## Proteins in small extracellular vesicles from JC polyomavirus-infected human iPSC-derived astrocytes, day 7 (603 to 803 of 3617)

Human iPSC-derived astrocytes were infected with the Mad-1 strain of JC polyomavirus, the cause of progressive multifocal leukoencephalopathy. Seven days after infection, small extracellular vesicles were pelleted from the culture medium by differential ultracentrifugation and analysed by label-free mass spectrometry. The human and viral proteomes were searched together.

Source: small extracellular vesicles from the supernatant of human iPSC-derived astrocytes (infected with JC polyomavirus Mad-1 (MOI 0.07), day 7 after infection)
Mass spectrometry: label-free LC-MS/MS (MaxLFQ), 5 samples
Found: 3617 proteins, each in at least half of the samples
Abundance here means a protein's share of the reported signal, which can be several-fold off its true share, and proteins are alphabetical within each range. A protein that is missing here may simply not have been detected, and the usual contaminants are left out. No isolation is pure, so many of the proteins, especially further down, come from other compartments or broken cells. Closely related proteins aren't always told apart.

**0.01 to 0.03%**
Symbol,Protein,Matched species,Annotated in
ABI2,Abl interactor 2,Homo sapiens,cytoplasm and nucleus
ACP1,Low molecular weight phosphotyrosine protein phosphatase,Homo sapiens,cytoplasm
ADAMTSL1,ADAMTS-like protein 1,Homo sapiens,secreted and extracellular space
ADGRG1,Adhesion G-protein coupled receptor G1,Homo sapiens,cell membrane and secreted
ADGRL2,Adhesion G protein-coupled receptor L2,Homo sapiens,postsynaptic cell membrane
ADH5,Alcohol dehydrogenase class-3,Homo sapiens,cytoplasm
AIDA,"Axin interactor, dorsalization-associated protein",Homo sapiens,
ALDH7A1,Alpha-aminoadipic semialdehyde dehydrogenase,Homo sapiens,cytoplasm and cytosol
ALDH9A1,4-trimethylaminobutyraldehyde dehydrogenase,Homo sapiens,cytoplasm and cytosol
ANO6,Anoctamin-6,Homo sapiens,cell membrane
ANXA11,Annexin A11,Homo sapiens,cytoplasm and melanosome
AP2M1,AP-2 complex subunit mu,Homo sapiens,cell membrane and membrane
APMAP,Adipocyte plasma membrane-associated protein,Homo sapiens,membrane
ARF1,ADP-ribosylation factor 1,Homo sapiens,Golgi and synapse
ARPC1A,Actin-related protein 2/3 complex subunit 1A,Homo sapiens,cytoplasm and cytoskeleton
ARPC3,Actin-related protein 2/3 complex subunit 3,Homo sapiens,cytoplasm and cytoskeleton
ATP6V0A1,V-type proton ATPase 116 kDa subunit a 1,Homo sapiens,cytoplasmic vesicle and clathrin-coated vesicle membrane
BAIAP2,BAR/IMD domain-containing adapter protein 2,Homo sapiens,cytoplasm and membrane
BRK1,Protein BRICK1,Homo sapiens,cytoplasm and cytoskeleton
CAD,Multifunctional protein CAD,Homo sapiens,cytoplasm and nucleus
CAP2,Adenylyl cyclase-associated protein 2,Homo sapiens,cell membrane
CARHSP1,Calcium-regulated heat-stable protein 1,Homo sapiens,cytoplasm and p-body
CAT,Catalase,Homo sapiens,peroxisome
CBR1,Carbonyl reductase [NADPH] 1,Homo sapiens,cytoplasm
CCDC50,Coiled-coil domain-containing protein 50,Homo sapiens,cytoplasm
CD276,CD276 antigen,Homo sapiens,membrane
CDK1,Cyclin-dependent kinase 1,Homo sapiens,nucleus and cytoplasm
CLTB,Clathrin light chain B,Homo sapiens,cytoplasmic vesicle membrane and membrane
COL11A1,Collagen alpha-1(XI) chain,Homo sapiens,secreted and extracellular space
COPG1,Coatomer subunit gamma-1,Homo sapiens,cytoplasm and Golgi
CPS1,"Carbamoyl-phosphate synthase [ammonia], mitochondrial",Homo sapiens,mitochondrion and nucleus
CRABP1,Cellular retinoic acid-binding protein 1,Homo sapiens,cytoplasm
CSE1L,Exportin-2,Homo sapiens,cytoplasm and nucleus
CTSD,Cathepsin D,Homo sapiens,lysosome and melanosome
CTTN,Src substrate cortactin,Homo sapiens,cytoplasm and cytoskeleton
CYB5R3,NADH-cytochrome b5 reductase 3,Homo sapiens,endoplasmic reticulum and mitochondrion
DCTN4,Dynactin subunit 4,Homo sapiens,cytoplasm and cytoskeleton
DDX1,ATP-dependent RNA helicase DDX1,Homo sapiens,nucleus and cytoplasm
DDX17,Probable ATP-dependent RNA helicase DDX17,Homo sapiens,nucleus and nucleolus
DHX9,ATP-dependent RNA helicase A,Homo sapiens,nucleus and nucleoplasm
DNAJA1,DnaJ homolog subfamily A member 1,Homo sapiens,membrane and cytoplasm
DPYSL4,Dihydropyrimidinase-related protein 4,Homo sapiens,cytoplasm
DPYSL5,Dihydropyrimidinase-related protein 5,Homo sapiens,cytoplasm
DYNLRB1,Dynein light chain roadblock-type 1,Homo sapiens,cytoplasm and cytoskeleton
EIF2S1,Eukaryotic translation initiation factor 2 subunit 1,Homo sapiens,cytoplasm and stress granule
EIF3A,Eukaryotic translation initiation factor 3 subunit A,Homo sapiens,cytoplasm
EIF3I,Eukaryotic translation initiation factor 3 subunit I,Homo sapiens,cytoplasm
EIF5B,Eukaryotic translation initiation factor 5B,Homo sapiens,cytoplasm
ENDOD1,Endonuclease domain-containing 1 protein,Homo sapiens,secreted
ENO2,Gamma-enolase,Homo sapiens,cytoplasm and cell membrane
EPHX1,Epoxide hydrolase 1,Homo sapiens,microsome membrane and endoplasmic reticulum
ERBIN,Erbin,Homo sapiens,cell junction and hemidesmosome
FAM234A,Protein FAM234A,Homo sapiens,membrane
FGFBP3,Fibroblast growth factor-binding protein 3,Homo sapiens,secreted
FHL2,Four and a half LIM domains protein 2,Homo sapiens,cytoplasm and nucleus
FKBP10,Peptidyl-prolyl cis-trans isomerase FKBP10,Homo sapiens,endoplasmic reticulum
FKBP3,Peptidyl-prolyl cis-trans isomerase FKBP3,Homo sapiens,nucleus
FNBP1L,Formin-binding protein 1-like,Homo sapiens,cytoplasm and cytoskeleton
GBP1,Guanylate-binding protein 1,Homo sapiens,cytoplasmic vesicle membrane and Golgi
GNS,N-acetylglucosamine-6-sulfatase,Homo sapiens,lysosome
GOT1,"Aspartate aminotransferase, cytoplasmic",Homo sapiens,cytoplasm
GREM1,Gremlin-1,Homo sapiens,secreted
H1-3,Histone H1.3,Homo sapiens,nucleus and chromosome
HARS1,"Histidine--tRNA ligase, cytoplasmic",Homo sapiens,cytoplasm
HNRNPH1,Heterogeneous nuclear ribonucleoprotein H,Homo sapiens,nucleus and nucleoplasm
HSPE1,"10 kDa heat shock protein, mitochondrial",Homo sapiens,mitochondrion
HUWE1,E3 ubiquitin-protein ligase HUWE1,Homo sapiens,cytoplasm and nucleus
IGF1R,Insulin-like growth factor 1 receptor,Homo sapiens,cell membrane
IGF2BP3,Insulin-like growth factor 2 mRNA-binding protein 3,Homo sapiens,nucleus and cytoplasm
ILF3,Interleukin enhancer-binding factor 3,Homo sapiens,nucleus and nucleolus
JAM2,Junctional adhesion molecule B,Homo sapiens,cell membrane and cell junction
JAM3,Junctional adhesion molecule C,Homo sapiens,cell membrane and cell junction
KIRREL1,Kin of IRRE-like protein 1,Homo sapiens,cell membrane
KRAS,GTPase KRas,Homo sapiens,cell membrane and endomembrane system
KTN1,Kinectin,Homo sapiens,endoplasmic reticulum
LAMA5,Laminin subunit alpha-5,Homo sapiens,secreted and extracellular space
LAMB2,Laminin subunit beta-2,Homo sapiens,secreted and extracellular space
LAMP2,Lysosome-associated membrane glycoprotein 2,Homo sapiens,lysosome and endosome membrane
LAMTOR5,Ragulator complex protein LAMTOR5,Homo sapiens,lysosome and cytoplasm
LARS1,"Leucine--tRNA ligase, cytoplasmic",Homo sapiens,cytoplasm
LASP1,LIM and SH3 domain protein 1,Homo sapiens,cytoplasm and cell cortex
LEFTY2,Left-right determination factor 2,Homo sapiens,secreted
LMNB1,Lamin-B1,Homo sapiens,nucleus
LRRC47,Leucine-rich repeat-containing protein 47,Homo sapiens,
LRRC59,Leucine-rich repeat-containing protein 59,Homo sapiens,microsome membrane and endoplasmic reticulum
MACROH2A1,Core histone macro-H2A.1,Homo sapiens,nucleus and chromosome
MAP4,Microtubule-associated protein 4,Homo sapiens,cytoplasm and cytoskeleton
MAPK1,Mitogen-activated protein kinase 1,Homo sapiens,cytoplasm and cytoskeleton
MAPRE1,Microtubule-associated protein RP/EB family member 1,Homo sapiens,cytoplasm and cytoskeleton
MARCKSL1,MARCKS-related protein,Homo sapiens,cytoplasm and cytoskeleton
MATN2,Matrilin-2,Homo sapiens,secreted
MATR3,Matrin-3,Homo sapiens,nucleus
MCM3,DNA replication licensing factor MCM3,Homo sapiens,nucleus and chromosome
MTPN,Myotrophin,Homo sapiens,cytoplasm and nucleus
NANS,N-acetylneuraminate-9-phosphate synthase,Homo sapiens,
NAPG,Gamma-soluble NSF attachment protein,Homo sapiens,membrane and Golgi
NCKAP1,Nck-associated protein 1,Homo sapiens,cell membrane and cell projection
NCSTN,Nicastrin,Homo sapiens,membrane and cytoplasmic vesicle membrane
NECTIN2,Nectin-2,Homo sapiens,cell membrane
NEDD8,Ubiquitin-like protein NEDD8,Homo sapiens,nucleus
NRCAM,Neuronal cell adhesion molecule,Homo sapiens,cell membrane and cell projection
NUCB1,Nucleobindin-1,Homo sapiens,Golgi and cytoplasm
NUCB2,Nucleobindin-2,Homo sapiens,Golgi and membrane
NUTF2,Nuclear transport factor 2,Homo sapiens,cytoplasm and cytosol
P03072,Large T antigen,JC polyomavirus,host nucleus
PACSIN3,Protein kinase C and casein kinase substrate in neurons protein 3,Homo sapiens,cytoplasm and cell membrane
PARP1,Poly [ADP-ribose] polymerase 1,Homo sapiens,chromosome and nucleus
PARVA,Alpha-parvin,Homo sapiens,cell junction and focal adhesion
PBXIP1,Pre-B-cell leukemia transcription factor-interacting protein 1,Homo sapiens,cytoplasm and cytoskeleton
PCBP2,Poly(rC)-binding protein 2,Homo sapiens,nucleus and cytoplasm
PCDHGB6,Protocadherin gamma-B6,Homo sapiens,cell membrane
PCNA,Proliferating cell nuclear antigen,Homo sapiens,nucleus
PDLIM4,PDZ and LIM domain protein 4,Homo sapiens,cytoplasm and cytoskeleton
PDLIM7,PDZ and LIM domain protein 7,Homo sapiens,cytoplasm and cytoskeleton
PEA15,Astrocytic phosphoprotein PEA-15,Homo sapiens,cytoplasm
PFAS,Phosphoribosylformylglycinamidine synthase,Homo sapiens,cytoplasm
PGM3,Phosphoacetylglucosamine mutase,Homo sapiens,
PGRMC1,Membrane-associated progesterone receptor component 1,Homo sapiens,microsome membrane and smooth endoplasmic reticulum membrane
PGRMC2,Membrane-associated progesterone receptor component 2,Homo sapiens,membrane and nucleus
PLCB1,"1-phosphatidylinositol 4,5-bisphosphate phosphodiesterase beta-1",Homo sapiens,nucleus and cytoplasm
PLCD1,"1-phosphatidylinositol 4,5-bisphosphate phosphodiesterase delta-1",Homo sapiens,
PLCD3,"1-phosphatidylinositol 4,5-bisphosphate phosphodiesterase delta-3",Homo sapiens,membrane and cytoplasm
PLXNB1,Plexin-B1,Homo sapiens,cell membrane and secreted
PSMC1,26S proteasome regulatory subunit 4,Homo sapiens,cytoplasm and nucleus
PSMC4,26S proteasome regulatory subunit 6B,Homo sapiens,cytoplasm and nucleus
PSMD1,26S proteasome non-ATPase regulatory subunit 1,Homo sapiens,
PSMD2,26S proteasome non-ATPase regulatory subunit 2,Homo sapiens,
PSMD3,26S proteasome non-ATPase regulatory subunit 3,Homo sapiens,
PSMD7,26S proteasome non-ATPase regulatory subunit 7,Homo sapiens,
PSME2,Proteasome activator complex subunit 2,Homo sapiens,
PYGL,"Glycogen phosphorylase, liver form",Homo sapiens,cytoplasm and cytosol
RAB14,Ras-related protein Rab-14,Homo sapiens,recycling endosome and early endosome membrane
RAB21,Ras-related protein Rab-21,Homo sapiens,endoplasmic reticulum and Golgi
RAB31,Ras-related protein Rab-31,Homo sapiens,Golgi and early endosome
RAB5A,Ras-related protein Rab-5A,Homo sapiens,cell membrane and early endosome membrane
RAB5B,Ras-related protein Rab-5B,Homo sapiens,cell membrane and early endosome membrane
RAB8A,Ras-related protein Rab-8A,Homo sapiens,cell membrane and Golgi
RAB8B,Ras-related protein Rab-8B,Homo sapiens,cell membrane and cytoplasmic vesicle
RAI14,Ankycorbin,Homo sapiens,cytoplasm and cytoskeleton
RANBP1,Ran-specific GTPase-activating protein,Homo sapiens,
RAP2C,Ras-related protein Rap-2c,Homo sapiens,cytoplasm and recycling endosome membrane
RARS1,"Arginine--tRNA ligase, cytoplasmic",Homo sapiens,cytoplasm and cytosol
RCN1,Reticulocalbin-1,Homo sapiens,endoplasmic reticulum
ROCK2,Rho-associated protein kinase 2,Homo sapiens,cytoplasm and cell membrane
RP2,Protein XRP2,Homo sapiens,cell membrane and cell projection
RPL26,Large ribosomal subunit protein uL24,Homo sapiens,cytoplasm
RPL35,Large ribosomal subunit protein uL29,Homo sapiens,cytoplasm
RPL37A,Large ribosomal subunit protein eL43,Homo sapiens,cytoplasm
RPL38,Large ribosomal subunit protein eL38,Homo sapiens,cytoplasm
RPS21,Small ribosomal subunit protein eS21,Homo sapiens,cytoplasm and cytosol
RRAS,Ras-related protein R-Ras,Homo sapiens,cell membrane
RRAS2,Ras-related protein R-Ras2,Homo sapiens,cell membrane and Golgi
RTN4,Reticulon-4,Homo sapiens,endoplasmic reticulum and cell membrane
SARS1,"Serine--tRNA ligase, cytoplasmic",Homo sapiens,cytoplasm and nucleus
SCRN1,Secernin-1,Homo sapiens,cytoplasm
SFRP4,Secreted frizzled-related protein 4,Homo sapiens,secreted
SLC12A2,Solute carrier family 12 member 2,Homo sapiens,basolateral cell membrane
SLC1A4,Neutral amino acid transporter A,Homo sapiens,membrane and melanosome
SLC7A5,Large neutral amino acids transporter small subunit 1,Homo sapiens,apical cell membrane and cell membrane
SMC4,Structural maintenance of chromosomes protein 4,Homo sapiens,nucleus and cytoplasm
SNAP23,Synaptosomal-associated protein 23,Homo sapiens,cell membrane and synapse
SNRPD1,Small nuclear ribonucleoprotein Sm D1,Homo sapiens,cytoplasm and cytosol
SRSF1,Serine/arginine-rich splicing factor 1,Homo sapiens,cytoplasm and nucleus
SSBP1,"Single-stranded DNA-binding protein, mitochondrial",Homo sapiens,mitochondrion
STK10,Serine/threonine-protein kinase 10,Homo sapiens,cell membrane
STX12,Syntaxin-12,Homo sapiens,endosome membrane and Golgi
STX7,Syntaxin-7,Homo sapiens,early endosome membrane
SYNM,Synemin,Homo sapiens,cytoplasm and cytoskeleton
TAOK1,Serine/threonine-protein kinase TAO1,Homo sapiens,cytoplasm
TAX1BP3,Tax1-binding protein 3,Homo sapiens,cytoplasm and nucleus
TBCB,Tubulin-folding cofactor B,Homo sapiens,cytoplasm and cytoskeleton
TFRC,Transferrin receptor protein 1,Homo sapiens,cell membrane and melanosome
THBS1,Thrombospondin-1,Homo sapiens,secreted and cell surface
TJP1,Tight junction protein 1,Homo sapiens,cell membrane and cell junction
TMED9,Transmembrane emp24 domain-containing protein 9,Homo sapiens,endoplasmic reticulum and Golgi
TMOD3,Tropomodulin-3,Homo sapiens,cytoplasm and cytoskeleton
TNKS1BP1,182 kDa tankyrase-1-binding protein,Homo sapiens,nucleus and cytoplasm
TOM1L2,TOM1-like protein 2,Homo sapiens,
TPD52L2,Tumor protein D54,Homo sapiens,
TPP2,Tripeptidyl-peptidase 2,Homo sapiens,cytoplasm and nucleus
TRIM28,Transcription intermediary factor 1-beta,Homo sapiens,nucleus
TSG101,Tumor susceptibility gene 101 protein,Homo sapiens,cytoplasm and early endosome membrane
TTYH1,Protein tweety homolog 1,Homo sapiens,cell membrane
TTYH3,Protein tweety homolog 3,Homo sapiens,cell membrane
TUBB6,Tubulin beta-6 chain,Homo sapiens,cytoplasm and cytoskeleton
TWF2,Twinfilin-2,Homo sapiens,cytoplasm and cytoskeleton
TXNDC17,Thioredoxin domain-containing protein 17,Homo sapiens,cytoplasm
TXNDC5,Thioredoxin domain-containing protein 5,Homo sapiens,endoplasmic reticulum
TXNRD1,"Thioredoxin reductase 1, cytoplasmic",Homo sapiens,cytoplasm and nucleus
VARS1,Valine--tRNA ligase,Homo sapiens,
VASP,Vasodilator-stimulated phosphoprotein,Homo sapiens,cytoplasm and cytoskeleton
VBP1,Prefoldin subunit 3,Homo sapiens,cytoplasm and nucleus
VCAN,Versican core protein,Homo sapiens,secreted and extracellular space
VLDLR,Very low-density lipoprotein receptor,Homo sapiens,cell membrane and membrane
VPS4A,Vacuolar protein sorting-associated protein 4A,Homo sapiens,late endosome membrane and midbody
VTA1,Vacuolar protein sorting-associated protein VTA1 homolog,Homo sapiens,cytoplasm and endosome membrane
WNT5A,Protein Wnt-5a,Homo sapiens,secreted and extracellular space
XPNPEP1,Xaa-Pro aminopeptidase 1,Homo sapiens,cytoplasm and cytosol
XRCC5,X-ray repair cross-complementing protein 5,Homo sapiens,nucleus and nucleolus
ZC3HAV1,Zinc finger CCCH-type antiviral protein 1,Homo sapiens,cytoplasm and nucleus
ZDHHC5,Palmitoyltransferase ZDHHC5,Homo sapiens,cell membrane and synapse